Sus scrofa GPR108, G protein-coupled receptor 108 [A0A287AU37]

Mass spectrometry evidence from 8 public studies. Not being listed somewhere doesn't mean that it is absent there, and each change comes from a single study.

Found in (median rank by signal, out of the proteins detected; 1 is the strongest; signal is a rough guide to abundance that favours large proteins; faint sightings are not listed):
* anterior pituitary cells  no. 2000 of 6400 (1 study)
* pancreas  no. 2200 of 6900 (1 study)
* cecum  no. 1700 of 3500 (1 study)
* endometrium  no. 2300 of 5100 (1 study)
* granulosa cells  no. 1800 of 3100 (1 study)
* pituitary gland  no. 3200 of 6400 (1 study)
* pancreatic ductal organoids  no. 3700 of 8300 (1 study)
* lung  no. 4100 of 6100 (1 study)